## Insulin-stimulated versus basal phosphorylation in epitrochlearis muscle of aged calorie-restricted female rats

Female rats aged 22 months were kept on calorie restriction for 8 weeks, after which their epitrochlearis muscles were incubated ex vivo with or without insulin and phosphopeptides were profiled. Calorie restriction is known to improve insulin-stimulated glucose uptake in muscle, and insulin signals mainly through the PI3K–AKT pathway to TBC1D4 and GLUT4 and to mTORC1.

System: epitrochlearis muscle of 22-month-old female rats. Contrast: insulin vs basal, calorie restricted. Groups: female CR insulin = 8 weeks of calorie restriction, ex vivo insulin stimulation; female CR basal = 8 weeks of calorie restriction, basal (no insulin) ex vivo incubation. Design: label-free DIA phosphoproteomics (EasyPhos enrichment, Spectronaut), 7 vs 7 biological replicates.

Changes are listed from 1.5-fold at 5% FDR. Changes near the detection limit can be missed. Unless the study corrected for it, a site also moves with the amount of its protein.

Of 6167 phosphorylation sites compared, 5 were higher and none lower in “female CR insulin” than in “female CR basal”.

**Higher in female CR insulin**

| symbol | site | accession | name | fold | consistent replicates | q |
| --- | --- | --- | --- | --- | --- | --- |
| Akt1s1 | T247 | D3ZH75 | AKT1 substrate 1 | 7.1-fold | 7/7 | 0.001 |
| Tsc2 | S939 | P49816 | Tuberin | 2.4-fold | 6/6 | 0.05 |
| Tbc1d4 | S350 | D3ZGN0 | TBC1 domain family member 4 | 2.3-fold | 7/7 | 0.05 |

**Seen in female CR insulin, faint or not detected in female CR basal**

| gene name | residue | accession | description | replicates detected |
| --- | --- | --- | --- | --- |
| Akt2 | S476 | P47197 | RAC-beta serine/threonine-protein kinase | 7/7 |
| Ahnak | S4762 | A0A0G2JUA5 | AHNAK nucleoprotein | 7/7 |

Insulin raised phosphorylation on canonical AKT substrates, PRAS40 (Akt1s1) T247, tuberin (Tsc2) S939 and TBC1D4 S350. A site on Akt2 itself was detected only in insulin-stimulated muscle, consistent with activation of the kinase.